# heterogeneous nuclear ribonucleoprotein K isoform X1 (XP_020919675.1), Sus scrofa

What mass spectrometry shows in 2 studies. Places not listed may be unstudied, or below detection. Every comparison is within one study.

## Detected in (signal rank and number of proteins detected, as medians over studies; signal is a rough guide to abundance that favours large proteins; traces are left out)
- muscle satellite cells	#110 of 2700 (1 study)
- heart	#160 of 1700 (1 study)
- skeletal muscle	#900 of 1400 (1 study)